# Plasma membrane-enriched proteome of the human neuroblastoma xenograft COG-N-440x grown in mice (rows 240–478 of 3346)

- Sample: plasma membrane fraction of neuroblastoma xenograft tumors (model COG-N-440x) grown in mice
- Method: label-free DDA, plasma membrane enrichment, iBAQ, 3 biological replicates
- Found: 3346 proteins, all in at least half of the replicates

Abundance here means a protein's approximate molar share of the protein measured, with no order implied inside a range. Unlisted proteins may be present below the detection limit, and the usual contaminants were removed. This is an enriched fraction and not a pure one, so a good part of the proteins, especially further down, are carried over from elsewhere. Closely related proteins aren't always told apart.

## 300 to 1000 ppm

| Gene | Description | Annotated in |
| --- | --- | --- |
| ABCB1 | ATP-dependent translocase ABCB1 | cell membrane and apical cell membrane |
| ACAT2 | Acetyl-CoA acetyltransferase, cytosolic | cytoplasm and cytosol |
| ACTR1A | Alpha-centractin | cytoplasm and cytoskeleton |
| ACTR3 | Actin-related protein 3 | cytoplasm and cytoskeleton |
| ADD1 | Alpha-adducin | cytoplasm and cytoskeleton |
| AHCY | Adenosylhomocysteinase | cytoplasm and melanosome |
| AHSA1 | Activator of 90 kDa heat shock protein ATPase homolog 1 | cytoplasm and cytosol |
| ALCAM | CD166 antigen | cell membrane and cell projection |
| ALYREF | THO complex subunit 4 | nucleus and cytoplasm |
| ANP32E | Acidic leucine-rich nuclear phosphoprotein 32 family member E | cytoplasm and nucleus |
| ANXA2 | Annexin A2 | secreted and extracellular space |
| ANXA6 | Annexin A6 | cytoplasm and melanosome |
| APEX1 | DNA repair nuclease/redox regulator APEX1 | nucleus and nucleolus |
| APMAP | Adipocyte plasma membrane-associated protein | membrane |
| ARF1 | ADP-ribosylation factor 1 | Golgi and synapse |
| ARHGAP36 | Rho GTPase-activating protein 36 |  |
| ATP1B1 | Sodium/potassium-transporting ATPase subunit beta-1 | cell membrane and apical cell membrane |
| ATP5F1C | ATP synthase F(1) complex subunit gamma, mitochondrial | mitochondrion |
| ATP5F1D | ATP synthase F(1) complex subunit delta, mitochondrial | mitochondrion |
| ATP5MG | ATP synthase F(0) complex subunit g, mitochondrial | mitochondrion |
| ATP5MK | ATP synthase F(0) complex subunit k, mitochondrial | mitochondrion |
| ATP5PO | ATP synthase peripheral stalk subunit OSCP, mitochondrial | mitochondrion |
| ATP6V0A1 | V-type proton ATPase 116 kDa subunit a 1 | cytoplasmic vesicle and clathrin-coated vesicle membrane |
| ATP6V0D1 | V-type proton ATPase subunit d 1 | membrane and lysosome |
| ATP6V1D | V-type proton ATPase subunit D | membrane and cytoplasmic vesicle |
| ATP6V1F | V-type proton ATPase subunit F | cytoplasmic vesicle and secretory vesicle |
| BOLA2 | BolA-like protein 2 | cytoplasm and nucleus |
| CACNA2D1 | Voltage-dependent calcium channel subunit alpha-2/delta-1 | membrane and cell membrane |
| CACYBP | Calcyclin-binding protein | nucleus and cytoplasm |
| CAMKV | CaM kinase-like vesicle-associated protein | cell membrane and cytoplasmic vesicle membrane |
| CAPZA1 | F-actin-capping protein subunit alpha-1 | cytoplasm and cytoskeleton |
| CAV1 | Caveolin-1 | Golgi and cell membrane |
| CCT3 | T-complex protein 1 subunit gamma | cytoplasm |
| CCT4 | T-complex protein 1 subunit delta | cytoplasm and melanosome |
| CCT7 | T-complex protein 1 subunit eta | cytoplasm |
| CCT8 | T-complex protein 1 subunit theta | cytoplasm and cytoskeleton |
| CD44 | CD44 antigen | cell membrane and cell projection |
| CD47 | Leukocyte surface antigen CD47 | cell membrane |
| CD9 | CD9 antigen | cell membrane and membrane |
| CD99 | CD99 antigen | membrane |
| CDH2 | Cadherin-2 | cell membrane and sarcolemma |
| CISD1 | CDGSH iron-sulfur domain-containing protein 1 | mitochondrion |
| CKAP4 | Cytoskeleton-associated protein 4 | endoplasmic reticulum and cell membrane |
| CNP | 2',3'-cyclic-nucleotide 3'-phosphodiesterase | membrane and melanosome |
| CNPY2 | Protein canopy homolog 2 | endoplasmic reticulum |
| COMT | Catechol O-methyltransferase | cytoplasm and cell membrane |
| COX6A1 | Cytochrome c oxidase subunit 6A1, mitochondrial | mitochondrion |
| CRMP1 | Dihydropyrimidinase-related protein 1 | cytoplasm and cytoskeleton |
| CUTA | Protein CutA |  |
| CYB5A | Cytochrome b5 | endoplasmic reticulum and microsome membrane |
| CYC1 | Cytochrome c1, heme protein, mitochondrial | mitochondrion |
| CYP51A1 | Lanosterol 14-alpha demethylase | endoplasmic reticulum and microsome membrane |
| DAD1 | Dolichyl-diphosphooligosaccharide--protein glycosyltransferase subunit DAD1 | endoplasmic reticulum |
| DBH | Dopamine beta-hydroxylase | cytoplasmic vesicle and secretory vesicle lumen |
| DBN1 | Drebrin | cytoplasm and cell projection |
| DCAKD | Dephospho-CoA kinase domain-containing protein |  |
| DNAJA1 | DnaJ homolog subfamily A member 1 | membrane and cytoplasm |
| DNAJB11 | DnaJ homolog subfamily B member 11 | endoplasmic reticulum |
| DPYSL5 | Dihydropyrimidinase-related protein 5 | cytoplasm |
| EEF1D | Elongation factor 1-delta | nucleus |
| EEF1G | Elongation factor 1-gamma |  |
| EMD | Emerin | nucleus |
| EPB41 | Protein 4.1 | cytoplasm and cytoskeleton |
| ERLIN2 | Erlin-2 | endoplasmic reticulum |
| ERO1A | ERO1-like protein alpha | endoplasmic reticulum and Golgi |
| ESYT1 | Extended synaptotagmin-1 | endoplasmic reticulum and cell membrane |
| FAF2 | FAS-associated factor 2 | cytoplasm and lipid droplet |
| FAM163B | Protein FAM163B | membrane |
| FKBP4 | Peptidyl-prolyl cis-trans isomerase FKBP4 | cytoplasm and cytosol |
| FKBP8 | Peptidyl-prolyl cis-trans isomerase FKBP8 | mitochondrion |
| GALNT2 | Polypeptide N-acetylgalactosaminyltransferase 2 | Golgi and secreted |
| GNA11 | Guanine nucleotide-binding protein subunit alpha-11 | cell membrane and cytoplasm |
| GNA13 | Guanine nucleotide-binding protein subunit alpha-13 | cell membrane and melanosome |
| GNAI1 | Guanine nucleotide-binding protein G(i) subunit alpha-1 | nucleus and cytoplasm |
| GNG3 | Guanine nucleotide-binding protein G(I)/G(S)/G(O) subunit gamma-3 | cell membrane |
| H1-0 | Histone H1.0 | nucleus and chromosome |
| H1-3 | Histone H1.3 | nucleus and chromosome |
| HMGB2 | High mobility group protein B2 | nucleus and chromosome |
| HMOX2 | Heme oxygenase 2 | microsome membrane and endoplasmic reticulum |
| HNRNPA1/HNRNPA1L2 | Heterogeneous nuclear ribonucleoprotein A1 | nucleus and cytoplasm |
| HNRNPA2B1 | Heterogeneous nuclear ribonucleoproteins A2/B1 | nucleus and nucleoplasm |
| HNRNPD | Heterogeneous nuclear ribonucleoprotein D0 | nucleus and cytoplasm |
| HNRNPU | Heterogeneous nuclear ribonucleoprotein U | nucleus and chromosome |
| HSD17B11 | Estradiol 17-beta-dehydrogenase 11 | endoplasmic reticulum and lipid droplet |
| HSPA1B/HSPA1A | Heat shock 70 kDa protein 1B | cytoplasm and cytoskeleton |
| HYAL2 | Hyaluronidase-2 | cell membrane |
| ILF2 | Interleukin enhancer-binding factor 2 | nucleus and nucleolus |
| IMMT | MICOS complex subunit MIC60 | mitochondrion |
| IMPDH2 | Inosine-5'-monophosphate dehydrogenase 2 | cytoplasm and nucleus |
| ITGB1 | Integrin beta-1 | cell membrane and cell projection |
| JPT1 | Jupiter microtubule associated homolog 1 | nucleus and cytoplasm |
| KPNB1 | Importin subunit beta-1 | cytoplasm and nucleus |
| L1CAM | Neural cell adhesion molecule L1 | cell membrane and cell projection |
| LAMTOR3 | Ragulator complex protein LAMTOR3 | late endosome membrane |
| LAMTOR4 | Ragulator complex protein LAMTOR4 | lysosome |
| LBR | Delta(14)-sterol reductase LBR | nucleus and endoplasmic reticulum |
| LIN7A | Protein lin-7 homolog A | cell membrane and basolateral cell membrane |
| LMAN1 | Protein ERGIC-53 | endoplasmic reticulum and Golgi |
| LNPK | Endoplasmic reticulum junction formation protein lunapark | endoplasmic reticulum |
| LYN | Tyrosine-protein kinase Lyn | cell membrane and nucleus |
| MAP1B | Microtubule-associated protein 1B | cytoplasm and cytoskeleton |
| MDH2 | Malate dehydrogenase, mitochondrial | mitochondrion |
| MPP1 | 55 kDa erythrocyte membrane protein | cell membrane and cell projection |
| MRPL12 | Large ribosomal subunit protein bL12m | mitochondrion |
| MTCH2 | Mitochondrial carrier homolog 2 | mitochondrion |
| MTPN | Myotrophin | cytoplasm and nucleus |
| MXRA7 | Matrix-remodeling-associated protein 7 | membrane |
| MYH9 | Myosin-9 | cytoplasm and cytoskeleton |
| MYL6B | Myosin light chain 6B |  |
| NAP1L4 | Nucleosome assembly protein 1-like 4 | nucleus and cytoplasm |
| NAPA | Alpha-soluble NSF attachment protein | cell membrane |
| NASP | Nuclear autoantigenic sperm protein | cytoplasm and nucleus |
| NDRG1 | Protein NDRG1 | cytoplasm and cytosol |
| NDRG3 | Protein NDRG3 |  |
| NDUFS3 | NADH dehydrogenase [ubiquinone] iron-sulfur protein 3, mitochondrial | mitochondrion |
| NSF | Vesicle-fusing ATPase | cytoplasm |
| OSBPL8 | Oxysterol-binding protein-related protein 8 | endoplasmic reticulum and nucleus |
| OTUB1 | Ubiquitin thioesterase OTUB1 | cytoplasm |
| PAFAH1B2 | Platelet-activating factor acetylhydrolase IB subunit alpha2 | cytoplasm |
| PALM | Paralemmin-1 | cell membrane and cell projection |
| PANX1 | Pannexin-1 | cell membrane and endoplasmic reticulum |
| PARP1 | Poly [ADP-ribose] polymerase 1 | chromosome and nucleus |
| PCBP1 | Poly(rC)-binding protein 1 | nucleus and cytoplasm |
| PCBP2 | Poly(rC)-binding protein 2 | nucleus and cytoplasm |
| PCOLCE | Procollagen C-endopeptidase enhancer 1 | secreted |
| PDIA4 | Protein disulfide-isomerase A4 | endoplasmic reticulum and melanosome |
| PFDN5 | Prefoldin subunit 5 | nucleus and cytoplasm |
| PFKP | ATP-dependent 6-phosphofructokinase, platelet type | cytoplasm |
| PGD | 6-phosphogluconate dehydrogenase, decarboxylating | cytoplasm |
| PGK1 | Phosphoglycerate kinase 1 | cytoplasm and cytosol |
| PGRMC1 | Membrane-associated progesterone receptor component 1 | microsome membrane and smooth endoplasmic reticulum membrane |
| PGRMC2 | Membrane-associated progesterone receptor component 2 | membrane and nucleus |
| PPP1CB | Serine/threonine-protein phosphatase PP1-beta catalytic subunit | cytoplasm and nucleus |
| PPP2CA | Serine/threonine-protein phosphatase 2A catalytic subunit alpha isoform | cytoplasm and nucleus |
| PPP2R1A | Serine/threonine-protein phosphatase 2A 65 kDa regulatory subunit A alpha isoform | cytoplasm and nucleus |
| PRAF2 | PRA1 family protein 2 | endosome membrane |
| PRDX4 | Peroxiredoxin-4 | cytoplasm and endoplasmic reticulum |
| PRXL2A | Peroxiredoxin-like 2A | cytoplasm and secreted |
| PSMD7 | 26S proteasome non-ATPase regulatory subunit 7 |  |
| PTBP1 | Polypyrimidine tract-binding protein 1 | nucleus |
| PTGES3 | Prostaglandin E synthase 3 | cytoplasm |
| PTMS | Parathymosin |  |
| PTRH2 | Peptidyl-tRNA hydrolase 2, mitochondrial | mitochondrion |
| RAB10 | Ras-related protein Rab-10 | cytoplasmic vesicle membrane and Golgi |
| RAB18 | Ras-related protein Rab-18 | endoplasmic reticulum and Golgi |
| RAB5A | Ras-related protein Rab-5A | cell membrane and early endosome membrane |
| RAB6A | Ras-related protein Rab-6A | Golgi and cytoplasmic vesicle |
| RAB6D | Ras-related protein Rab-6D |  |
| RACK1 | Small ribosomal subunit protein RACK1 | cell membrane and cytoplasm |
| RAP2C | Ras-related protein Rap-2c | cytoplasm and recycling endosome membrane |
| RBBP4 | Histone-binding protein RBBP4 | nucleus and chromosome |
| RBM3 | RNA-binding protein 3 | nucleus and cytoplasm |
| RPL10 | Large ribosomal subunit protein uL16 | cytoplasm |
| RPL11 | Large ribosomal subunit protein uL5 | nucleus and nucleolus |
| RPL13 | Large ribosomal subunit protein eL13 | cytoplasm |
| RPL13A | Large ribosomal subunit protein uL13 | cytoplasm |
| RPL14 | Large ribosomal subunit protein eL14 | cytoplasm |
| RPL15 | Large ribosomal subunit protein eL15 | cytoplasm |
| RPL18A | Large ribosomal subunit protein eL20 | cytoplasm |
| RPL19 | Large ribosomal subunit protein eL19 | cytoplasm |
| RPL21 | Large ribosomal subunit protein eL21 | cytoplasm and cytosol |
| RPL22 | Large ribosomal subunit protein eL22 | cytoplasm |
| RPL23A | Large ribosomal subunit protein uL23 | cytoplasm and nucleus |
| RPL26 | Large ribosomal subunit protein uL24 | cytoplasm |
| RPL27 | Large ribosomal subunit protein eL27 | cytoplasm and cytosol |
| RPL27A | Large ribosomal subunit protein uL15 | cytoplasm |
| RPL28 | Large ribosomal subunit protein eL28 | cytoplasm |
| RPL29 | Large ribosomal subunit protein eL29 | cytoplasm |
| RPL3 | Large ribosomal subunit protein uL3 | nucleus and nucleolus |
| RPL31 | Large ribosomal subunit protein eL31 | cytoplasm |
| RPL36 | Large ribosomal subunit protein eL36 | cytoplasm and cytosol |
| RPL38 | Large ribosomal subunit protein eL38 | cytoplasm |
| RPL5 | Large ribosomal subunit protein uL18 | cytoplasm and nucleus |
| RPL8 | Large ribosomal subunit protein uL2 | cytoplasm |
| RPS12 | Small ribosomal subunit protein eS12 | cytoplasm and nucleus |
| RPS2 | Small ribosomal subunit protein uS5 | cytoplasm and nucleus |
| RPS20 | Small ribosomal subunit protein uS10 | cytoplasm |
| RPS25 | Small ribosomal subunit protein eS25 | cytoplasm |
| RPS27 | Small ribosomal subunit protein eS27 | cytoplasm and nucleus |
| RPS28 | Small ribosomal subunit protein eS28 | cytoplasm and cytosol |
| RPS3 | Small ribosomal subunit protein uS3 | cytoplasm and nucleus |
| RPS5 | Small ribosomal subunit protein uS7 | cytoplasm and nucleus |
| RPS6 | Small ribosomal subunit protein eS6 | cytoplasm and nucleus |
| RPSA | Small ribosomal subunit protein uS2 | cell membrane and cytoplasm |
| RTN1 | Reticulon-1 | endoplasmic reticulum and Golgi |
| RTN4 | Reticulon-4 | endoplasmic reticulum and cell membrane |
| S100A10 | Protein S100-A10 |  |
| SACM1L | Phosphatidylinositol-3-phosphatase SAC1 | endoplasmic reticulum and Golgi |
| SCAMP2 | Secretory carrier-associated membrane protein 2 | Golgi and recycling endosome membrane |
| SCCPDH | Saccharopine dehydrogenase-like oxidoreductase |  |
| SCG2 | Secretogranin-2 | secreted |
| SCG3 | Secretogranin-3 | cytoplasmic vesicle and secretory vesicle |
| SEC22B | Vesicle-trafficking protein SEC22b | endoplasmic reticulum and Golgi |
| SEC61A1 | Protein transport protein Sec61 subunit alpha isoform 1 | endoplasmic reticulum |
| SEC61B | Protein transport protein Sec61 subunit beta | endoplasmic reticulum |
| SEC61G | Protein transport protein Sec61 subunit gamma | endoplasmic reticulum |
| SEPTIN2 | Septin-2 | cytoplasm and cytoskeleton |
| SKP1 | S-phase kinase-associated protein 1 |  |
| SLC25A3 | Solute carrier family 25 member 3 | mitochondrion |
| SLC3A2 | Amino acid transporter heavy chain SLC3A2 | apical cell membrane and cell membrane |
| SNAP25 | Synaptosomal-associated protein 25 | cytoplasm and perinuclear region |
| SOD1 | Superoxide dismutase [Cu-Zn] | cytoplasm and nucleus |
| SPCS2 | Signal peptidase complex subunit 2 | endoplasmic reticulum |
| SPNS1 | Protein spinster homolog 1 | lysosome and mitochondrion |
| SPTAN1 | Spectrin alpha chain, non-erythrocytic 1 | cytoplasm and cytoskeleton |
| SPTB | Spectrin beta chain, erythrocytic | cytoplasm and cytoskeleton |
| SPTBN1 | Spectrin beta chain, non-erythrocytic 1 | cytoplasm and cytoskeleton |
| SRP9 | Signal recognition particle 9 kDa protein | cytoplasm |
| SRPRB | Signal recognition particle receptor subunit beta | endoplasmic reticulum |
| SSR3 | Translocon-associated protein subunit gamma | endoplasmic reticulum |
| ST13/ST13P5/ST13P4 | Hsc70-interacting protein | cytoplasm |
| STMN2 | Stathmin-2 | cytoplasm and perinuclear region |
| STOM | Stomatin | cell membrane and cytoplasm |
| STOML2 | Stomatin-like protein 2, mitochondrial | cell membrane and mitochondrion |
| STX1A | Syntaxin-1A | cytoplasmic vesicle and secretory vesicle |
| SURF4 | Surfeit locus protein 4 | endoplasmic reticulum and Golgi |
| SYTL4 | Synaptotagmin-like protein 4 | membrane and cell membrane |
| TBCA | Tubulin-specific chaperone A | cytoplasm and cytoskeleton |
| TFRC | Transferrin receptor protein 1 | cell membrane and melanosome |
| TIMP2 | Metalloproteinase inhibitor 2 | secreted |
| TKT | Transketolase |  |
| TM9SF2 | Transmembrane 9 superfamily member 2 | endosome membrane and Golgi |
| TMED10 | Transmembrane emp24 domain-containing protein 10 | endoplasmic reticulum and Golgi |
| TMED9 | Transmembrane emp24 domain-containing protein 9 | endoplasmic reticulum and Golgi |
| TMEM43 | Transmembrane protein 43 | endoplasmic reticulum and nucleus |
| TMPO | Lamina-associated polypeptide 2, isoform alpha | nucleus and chromosome |
| TMX1 | Thioredoxin-related transmembrane protein 1 | endoplasmic reticulum and mitochondrion |
| TOMM20 | Mitochondrial import receptor subunit TOM20 homolog | mitochondrion |
| TOMM70 | Mitochondrial import receptor subunit TOM70 | mitochondrion |
| TPM4 | Tropomyosin alpha-4 chain | cytoplasm and cytoskeleton |
| TUBA1C | Tubulin alpha-1C chain | cytoplasm and cytoskeleton |
| UBA1 | Ubiquitin-like modifier-activating enzyme 1 | cytoplasm and mitochondrion |
| UBE2D3 | Ubiquitin-conjugating enzyme E2 D3 | cell membrane and endosome membrane |
| UBE2L3/UBE2L5 | Ubiquitin-conjugating enzyme E2 L3 | nucleus and cytoplasm |
| UBE2N/UBE2NL | Ubiquitin-conjugating enzyme E2 N | nucleus and cytoplasm |
| UQCRB | Cytochrome b-c1 complex subunit 7 | mitochondrion |
| UQCRC1 | Cytochrome b-c1 complex subunit 1, mitochondrial | mitochondrion |
| UQCRH | Cytochrome b-c1 complex subunit 6, mitochondrial | mitochondrion |
| YBX1 | Y-box-binding protein 1 | cytoplasm and nucleus |